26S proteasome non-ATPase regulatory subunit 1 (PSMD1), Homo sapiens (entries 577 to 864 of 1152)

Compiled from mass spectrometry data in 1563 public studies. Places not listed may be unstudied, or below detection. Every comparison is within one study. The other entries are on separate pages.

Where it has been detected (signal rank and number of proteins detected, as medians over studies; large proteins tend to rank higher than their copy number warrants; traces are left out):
  myotubes | rank 560 of 2500 (3 studies, 460 to 1100)
  type 2 skeletal muscle fibers | rank 490 of 1900 (1 study)
  T-ALL cells | rank 780 of 4800 (2 studies, 510 to 1000)
  OV231 cells | rank 960 of 7200 (1 study)
  blood platelets | rank 640 of 3200 (3 studies, 430 to 920)
  skin-derived mast cells | rank 720 of 4100 (1 study)
  KURAMOCHI cells | rank 810 of 5100 (1 study)
  RMG-1 cells | rank 570 of 2500 (1 study)
  vertebra | rank 860 of 5700 (1 study)
  Burkitt lymphoma tumor | rank 800 of 4900 (1 study)
  143B cells | rank 770 of 4500 (1 study)
  nasal epithelium ALI culture | rank 760 of 4300 (1 study)
  BEAS-2B cells | rank 580 of 2500 (3 studies, 580 to 1100)
  H1688 cells | rank 540 of 2200 (1 study)
  colon organoids | rank 680 of 3300 (3 studies, 300 to 760)
  KGN cells | rank 750 of 4100 (3 studies, 350 to 770)
  leukemic stem/progenitor cells | rank 1000 of 7800 (1 study)
  HMC3 cells | rank 1000 of 8100 (2 studies, 220 to 1900)
  H1975 cells | rank 640 of 3000 (1 study)
  A2780 cells | rank 920 of 6100 (4 studies, 460 to 1400)
  HPDE cells | rank 590 of 2500 (1 study)
  HEK293T cells (Homo sapiens with Severe acute respiratory syndrome coronavirus 2) | rank 850 of 5200 (1 study)
  CHP-212 cells | rank 510 of 1900 (1 study)
  cardiac organoids | rank 850 of 5200 (2 studies, 610 to 1100)
  nasal epithelium ALI culture (Homo sapiens with Severe acute respiratory syndrome coronavirus 2) | rank 780 of 4300 (1 study)
  iPSC-derived microglia | rank 820 of 4800 (4 studies, 320 to 1200)
  NCI-H23 cells | rank 870 of 5400 (2 studies, 760 to 980)
  monocyte-derived mature dendritic cells (Homo sapiens with Human alphaherpesvirus 2) | rank 740 of 3900 (1 study)
  type 1 skeletal muscle fibers | rank 510 of 1900 (1 study)
  lens | rank 350 of 880 (2 studies, 280 to 430)
  HMy2.C1R cells | rank 1000 of 7700 (1 study)
  mobilized peripheral blood CD34+ cells | rank 1100 of 8300 (1 study)
  uterine fluid | rank 590 of 2400 (1 study)
  hepatocyte spheroids | rank 680 of 3200 (3 studies, 540 to 1000)
  mature monocyte-derived dendritic cells (Homo sapiens with human herpesvirus 1) | rank 730 of 3800 (1 study)
  monocyte-derived mature dendritic cells (Homo sapiens with Human alphaherpesvirus 1) | rank 750 of 3900 (1 study)
  KCNR cells | rank 1100 of 8700 (1 study)
  skin tumor | rank 960 of 6500 (1 study)
  jejunal enteroids | rank 980 of 6700 (1 study)
  SNU-475 cells | rank 380 of 1000 (1 study)
  subcutaneous adipose tissue | rank 670 of 3100 (4 studies, 330 to 1600)
  left ventricle | rank 860 of 5000 (5 studies, 660 to 1800)
  WM-266-4 cells | rank 600 of 2500 (1 study)
  CD8+ T cells | rank 600 of 2400 (4 studies, 590 to 970)
  CD3+ T cells | rank 690 of 3100 (1 study)
  cardiac fibroblasts | rank 700 of 3200 (2 studies, 340 to 1100)
  glioblastoma cells | rank 740 of 3600 (7 studies, 200 to 1400)
  HK-2 cells | rank 840 of 4600 (2 studies, 690 to 1000)
  Hs68 cells | rank 420 of 1200 (1 study)
  mature monocyte-derived dendritic cells (Homo sapiens with human herpesvirus 2) | rank 770 of 3800 (1 study)
  AML cells | rank 960 of 5800 (4 studies, 430 to 2200)
  IMR-32 cells | rank 710 of 3200 (1 study)
  H292 cells | rank 520 of 1700 (1 study)
  ventricular zone | rank 640 of 2600 (1 study)
  regulatory T cells | rank 700 of 3100 (1 study)
  neuroepithelial stem cells | rank 730 of 3200 (1 study)
  QH cells | rank 760 of 3500 (1 study)
  dentate gyrus | rank 890 of 4900 (1 study)
  kidney tubules | rank 900 of 5000 (1 study)
  chorionic villi | rank 360 of 770 (1 study)
  pancreatic tumor epithelium | rank 720 of 3200 (1 study)
  patient-derived glioblastoma cells | rank 820 of 4100 (1 study)
  epidermis | rank 580 of 2100 (4 studies, 190 to 850)
  HGEK-16 gingival keratinocytes (Homo sapiens with Aggregatibacter aphrophilus with Aggregatibacter actinomycetemcomitans) | rank 740 of 3300 (1 study)
  PL45 cells | rank 640 of 2500 (1 study)
  pancreatic stroma | rank 580 of 2000 (1 study)
  skin | rank 760 of 3400 (11 studies, middle half 600 to 940)
  bone marrow stromal cells | rank 690 of 2800 (2 studies, 520 to 860)
  inner annulus fibrosus | rank 410 of 970 (1 study)
  microglia | rank 1100 of 7200 (1 study)
  skull | rank 850 of 4200 (2 studies, 770 to 940)
  HGEK-16 gingival keratinocytes | rank 730 of 3100 (1 study)
  HGEK-16 gingival keratinocytes (Homo sapiens with Aggregatibacter aphrophilus) | rank 760 of 3300 (1 study)
  cerebral cortex | rank 980 of 5500 (5 studies, 130 to 1400)
  pancreatic tumor | rank 940 of 5100 (4 studies, 840 to 1000)
  CD8+ CAR-T cells | rank 1100 of 6400 (1 study)
  EBC-1 cells | rank 940 of 5000 (2 studies, 600 to 1300)
  exocrine pancreas | rank 1000 of 5800 (2 studies, 890 to 1100)
  CuFi-5 cells | rank 800 of 3700 (1 study)
  MCF7-TR cells | rank 480 of 1300 (1 study)
  SK-MEL-239 cells | rank 920 of 4700 (1 study)
  differentiated SH-SY5Y cells | rank 490 of 1300 (1 study)
  dermis | rank 680 of 2500 (2 studies, 320 to 1000)
  placental villi | rank 770 of 3200 (1 study)
  VM-Cub-1 cells | rank 660 of 2400 (1 study)
  iPSC-derived midbrain dopaminergic neurons | rank 1100 of 6800 (2 studies, 890 to 1300)
  blood | rank 420 of 950 (3 studies, 340 to 450)
  conventional CD4+ T cells | rank 740 of 3000 (1 study)
  bone marrow leukemic blasts | rank 630 of 2200 (1 study)
  cytotrophoblast progenitor cells | rank 740 of 2900 (1 study)
  intestinal organoid monolayers (Homo sapiens with microbial community) | rank 1100 of 6300 (1 study)
  HEK293T cells (Homo sapiens with Human immunodeficiency virus 1) | rank 380 of 800 (1 study)
  thoracic aorta | rank 1100 of 6800 (1 study)
  SK-N-BE(2)-C cells | rank 940 of 4700 (1 study)
  hepatocytes | rank 820 of 3500 (7 studies, 570 to 1300)
  BPH1 cells | rank 550 of 1600 (1 study)
  entorhinal cortex | rank 960 of 4800 (1 study)
  HGEK-16 gingival keratinocytes (Homo sapiens with Aggregatibacter actinomycetemcomitans) | rank 800 of 3300 (1 study)
  iPSC-derived skeletal muscle cells | rank 470 of 1200 (1 study)
  C-33 A cells | rank 510 of 1400 (1 study)
  testicular peritubular cells | rank 700 of 2600 (2 studies, 360 to 1000)
  placental villi (Homo sapiens with Zika virus) | rank 790 of 3200 (1 study)
  MUTZ-3 cells | rank 910 of 4200 (1 study)
  urinary bladder | rank 950 of 4600 (1 study)
  frontal lobe | rank 770 of 3000 (1 study)
  HCA2 fibroblasts | rank 630 of 2000 (1 study)
  craniopharyngioma | rank 860 of 3600 (1 study)
  PEO1 cells | rank 1100 of 6300 (1 study)
  BeWo b30 cells | rank 910 of 4000 (1 study)
  adipose tissue mast cells | rank 780 of 3000 (1 study)
  pancreas | rank 860 of 3600 (6 studies, 740 to 1700)
  monocyte-derived dendritic cells | rank 660 of 2100 (1 study)
  monocyte-derived macrophages | rank 940 of 4300 (9 studies, middle half 500 to 1100)
  umbilical cord blood | rank 670 of 2200 (1 study)
  HD-MB03 cells | rank 950 of 4300 (2 studies, 930 to 970)
  RCC4 cells | rank 1200 of 6300 (1 study)
  primary hepatocytes | rank 1000 of 4900 (3 studies, 860 to 1200)
  brain | rank 1000 of 4900 (4 studies, 460 to 1700)
  pancreatic ductal adenocarcinoma cells | rank 550 of 1400 (1 study)
  colon goblet cells | rank 1200 of 6800 (1 study)
  follicular fluid | rank 460 of 980 (1 study)
  lung | rank 830 of 3200 (10 studies, middle half 680 to 1300)
  heart left ventricle | rank 820 of 3100 (5 studies, 430 to 1400)
  OSU-CLL cells | rank 430 of 840 (1 study)
  HCC1937 cells | rank 940 of 4100 (1 study)
  stratum corneum | rank 880 of 3500 (1 study)
  meningioma | rank 590 of 1600 (2 studies, 470 to 720)
  oral squamous cell carcinoma | rank 1000 of 4600 (1 study)
  Huh7 xenograft tumor (Homo sapiens with Mus musculus) | rank 980 of 4400 (1 study)
  transplanted colon organoids | rank 1000 of 4700 (1 study)
  hippocampus | rank 960 of 4200 (3 studies, 940 to 1200)
  dorsolateral prefrontal cortex | rank 790 of 2800 (1 study)
  glioblastoma stem cells | rank 800 of 2900 (2 studies, 600 to 1000)
  peripheral blood leukocytes | rank 950 of 4100 (1 study)
  OMM2.5 cells | rank 860 of 3400 (1 study)
  HFF-1 cells (Homo sapiens with Monkeypox virus) | rank 820 of 3000 (1 study)
  esophagus | rank 780 of 2800 (6 studies, 95 to 1600)
  C3A cells | rank 880 of 3400 (1 study)
  pancreatic ductal adenocarcinoma xenograft (Homo sapiens with Mus musculus) | rank 790 of 2800 (1 study)
  intestine | rank 760 of 2600 (1 study)
  exocrine pancreas parenchyma | rank 740 of 2500 (1 study)
  liver metastasis | rank 1300 of 7000 (1 study)
  colon | rank 990 of 4400 (7 studies, 870 to 1200)
  prostate tumor orthograft (Homo sapiens with Mus musculus) | rank 820 of 3000 (1 study)
  metastatic tumor | rank 690 of 2100 (1 study)
  mural thrombus | rank 630 of 1700 (1 study)
  skeletal muscle fibers | rank 700 of 2200 (7 studies, 640 to 1300)
  pheochromocytoma cells | rank 910 of 3600 (1 study)
  prostate cancer organoids | rank 1300 of 7100 (1 study)
  SEM cells | rank 1400 of 8100 (1 study)
  iPSC-derived neural stem cells (Homo sapiens with Dengue virus) | rank 590 of 1500 (1 study)
  LGG275 astrocytoma cells | rank 1100 of 5300 (1 study)
  upper respiratory tract swabs (Homo sapiens with Severe acute respiratory syndrome coronavirus 2) | rank 530 of 1200 (1 study)
  liver | rank 1000 of 4700 (21 studies, middle half 740 to 1300)
  meninges | rank 810 of 2800 (2 studies, 790 to 830)
  intervertebral disc | rank 580 of 1400 (1 study)
  iPSC-derived neural stem cells | rank 600 of 1500 (1 study)
  gingival crevicular fluid (Homo sapiens with microbial community) | rank 780 of 2500 (1 study)
  HEK293T cells (Homo sapiens with Human immunodeficiency virus 2) | rank 450 of 820 (1 study)
  spleen | rank 900 of 3200 (1 study)
  blastocyst | rank 1200 of 5800 (1 study)
  lung microvascular endothelial cells | rank 1100 of 4600 (1 study)
  skin mast cells | rank 860 of 2900 (1 study)
  neutrophils | rank 890 of 3100 (4 studies, 290 to 1200)
  endometrium | rank 1000 of 4000 (1 study)
  glomerulus | rank 690 of 1900 (3 studies, 660 to 1200)
  differentiated neurons | rank 910 of 3200 (1 study)
  OE19 cells | rank 920 of 3200 (1 study)
  Huh-7 Lunet cells | rank 850 of 2700 (1 study)
  chronic lymphocytic leukemia cells | rank 1000 of 3800 (3 studies, 490 to 1600)
  bone marrow | rank 1000 of 3800 (2 studies, 750 to 1300)
  left atrial appendage | rank 770 of 2200 (1 study)
  maternal-fetal contact region | rank 570 of 1200 (1 study)
  platelets | rank 950 of 3300 (6 studies, 540 to 1200)
  head and neck squamous cell carcinoma tumor | rank 1600 of 9200 (1 study)
  naive B cells | rank 950 of 3300 (2 studies, 680 to 1200)
  HCT-15 cells | rank 1300 of 5900 (2 studies, 600 to 1900)
  infrarenal aorta | rank 800 of 2300 (1 study)
  thrombus | rank 700 of 1800 (2 studies, 460 to 940)
  AML blasts | rank 1300 of 5800 (2 studies, 750 to 1800)
  teratoma | rank 980 of 3400 (1 study)
  endometrial stromal cells | rank 600 of 1300 (1 study)
  CA1 region of hippocampus | rank 1200 of 5300 (1 study)
  ileum | rank 1000 of 3500 (1 study)
  right atrial appendage | rank 1100 of 3900 (1 study)
  tumor-associated macrophages | rank 1200 of 4700 (2 studies, 530 to 1800)
  left ventricle myocardium | rank 890 of 2700 (2 studies, 510 to 1300)
  skeletal muscle organoids | rank 510 of 920 (1 study)
  honeycomb cyst airway | rank 1000 of 3500 (1 study)
  SNU-387 cells | rank 1400 of 6300 (2 studies, 1300 to 1400)
  monocytes | rank 920 of 2900 (4 studies, 510 to 1200)
  intrahepatic cholangiocarcinoma cell lines | rank 890 of 2700 (1 study)
  tonsil | rank 1200 of 5000 (1 study)
  perirhinal cortex | rank 1200 of 4900 (1 study)
  outer annulus fibrosus | rank 680 of 1500 (1 study)
  iPSC-derived neural stem cells (Homo sapiens with Zika virus) | rank 680 of 1500 (1 study)
  mitral valve | rank 960 of 3000 (1 study)
  sonicate fluid | rank 920 of 2700 (1 study)
  skeletal muscle | rank 810 of 2100 (15 studies, middle half 670 to 1100)
  blood neutrophils | rank 1100 of 3800 (9 studies, middle half 750 to 1300)
  jejunal enterocytes | rank 1400 of 6200 (1 study)
  jejunal mucosa | rank 1400 of 6400 (1 study)
  MD55A3 cells | rank 1600 of 7700 (1 study)
  HCC827 cells | rank 1200 of 4500 (2 studies, 390 to 2000)
  epidermis of skin equivalent | rank 1100 of 3700 (1 study)
  soleus muscle | rank 1200 of 4700 (2 studies, 950 to 1500)
  thyroid gland | rank 1200 of 4100 (2 studies, 790 to 1500)
  air-liquid interface bronchial epithelial cultures (Homo sapiens with Rhinovirus C) | rank 790 of 1900 (1 study)
  HepaRG cells | rank 850 of 2200 (3 studies, 820 to 1000)
  colorectal adenoma | rank 1300 of 5200 (2 studies)
  esophageal epithelium | rank 900 of 2500 (1 study)
  SiHa cells | rank 690 of 1400 (1 study)
  visceral adipose tissue | rank 860 of 2300 (3 studies, 720 to 900)
  kidney | rank 1000 of 3200 (7 studies, 620 to 1500)
  temporal cortex | rank 1300 of 4800 (2 studies, 970 to 1600)
  intervertebral disc (Homo sapiens with Mycobacterium tuberculosis) | rank 680 of 1400 (1 study)
  muscle-tendon tissue | rank 1000 of 3000 (1 study)
  anterior lens capsule | rank 1400 of 5500 (1 study)
  olfactory mucosa | rank 1100 of 3300 (1 study)
  menstrual blood-derived mesenchymal stem cells | rank 680 of 1300 (1 study)
  epithelial cells | rank 1000 of 2900 (1 study)
  MDA-MB-436 cells | rank 780 of 1600 (1 study)
  breast tumor | rank 1200 of 4100 (7 studies, 540 to 1600)
  lymph node perfusate | rank 750 of 1500 (1 study)
  tumor interstitial fluid | rank 720 of 1400 (2 studies, 340 to 1100)
  distal colon | rank 770 of 1600 (1 study)
  amnion | rank 900 of 2100 (1 study)
  pancreatic tumor stroma | rank 860 of 1900 (1 study)
  proximal tubular epithelial cells | rank 1600 of 6400 (1 study)
  prostate | rank 1400 of 4700 (2 studies, 1300 to 1400)
  cerebellum | rank 1200 of 3700 (5 studies, 1200 to 2000)
  MDA-MB-415 cells | rank 1300 of 4000 (1 study)
  amygdala | rank 830 of 1700 (1 study)
  carotid atherosclerotic plaque | rank 1100 of 3000 (2 studies, 800 to 1400)
  nasal secretions | rank 740 of 1400 (1 study)
  ascending colon | rank 950 of 2300 (1 study)
  proximal colon | rank 790 of 1600 (1 study)
  femoral artery | rank 1200 of 3600 (1 study)
  intermediate monocytes | rank 1300 of 4100 (1 study)
  bile duct | rank 1400 of 4600 (1 study)
  1411H cells | rank 920 of 2100 (1 study)
  lymph node | rank 920 of 2000 (1 study)
  LN-18 cells | rank 980 of 2300 (1 study)
  middle temporal gyrus | rank 1200 of 3200 (1 study)
  diffuse intrinsic pontine glioma cells | rank 1100 of 2600 (1 study)
  adrenal medulla | rank 1000 of 2400 (1 study)
  Huh7 cells (Homo sapiens with Poliovirus) | rank 900 of 1800 (1 study)
  Huh7 cells (Homo sapiens with Zika virus) | rank 900 of 1800 (1 study)
  epithelium overlying fibroblastic foci | rank 1100 of 2500 (1 study)
  placenta | rank 860 of 1600 (3 studies, 490 to 1200)
  occipital cortex | rank 1300 of 3800 (1 study)
  olfactory bulb | rank 1200 of 3000 (2 studies, 870 to 1500)
  bronchoalveolar lavage fluid | rank 1200 of 3200 (2 studies, 1000 to 1500)
  heart | rank 1300 of 3500 (4 studies, 660 to 1600)
  sensorimotor cortex | rank 1200 of 3200 (1 study)
  frontal cortex | rank 1400 of 3900 (4 studies, 880 to 2000)
  high-grade glioma | rank 1300 of 3500 (2 studies, 1200 to 1400)
  SCC-25 cells | rank 1300 of 3300 (1 study)
  B cells | rank 1200 of 2900 (3 studies, 370 to 1400)
  tear fluid | rank 1200 of 2700 (6 studies, 340 to 1500)
  temporal lobe | rank 1400 of 3800 (1 study)
  lung alveoli | rank 930 of 1700 (1 study)
  colon submucosa/wall | rank 1200 of 3000 (1 study)
  substantia nigra | rank 1600 of 5000 (2 studies, 1600 to 1700)
  aortic valve | rank 1400 of 3800 (1 study)
  amniotic fluid cells | rank 1200 of 2700 (1 study)
  carotid artery | rank 1100 of 2200 (1 study)
  mature scar | rank 860 of 1400 (1 study)
  HSC-6 cells | rank 1300 of 3200 (1 study)
  terminal ileum | rank 890 of 1500 (1 study)
  Huh7 cells (Homo sapiens with Dengue virus) | rank 990 of 1800 (1 study)
  glomeruli | rank 1400 of 3800 (2 studies, 1100 to 1800)
  3D intestinal model (Homo sapiens with Entamoeba histolytica) | rank 830 of 1200 (1 study)
  fibroblastic foci | rank 1100 of 2000 (2 studies, 810 to 1300)
  bile | rank 1100 of 2000 (2 studies, 1000 to 1200)
  OCI cells | rank 1300 of 2900 (1 study)
  HFE145 cells | rank 1200 of 2400 (1 study)
  trigeminal ganglion | rank 1200 of 2300 (1 study)
  MKN45 cells | rank 1200 of 2400 (1 study)
  parietal cortex | rank 1500 of 3700 (1 study)
  brainstem | rank 1600 of 4000 (1 study)
  ovary | rank 1500 of 3600 (2 studies)
  anus | rank 1300 of 2600 (1 study)
  sputum | rank 1200 of 2200 (2 studies, 910 to 1500)
  gastric tumor tissue | rank 990 of 1500 (1 study)
  intracellular in epithelial cells (Pseudomonas aeruginosa with Homo sapiens) | rank 1700 of 4200 (1 study)
  gastric tumor tissue immune cells | rank 1100 of 1600 (1 study)
  oral squamous cell carcinoma tissue | rank 1100 of 1700 (1 study)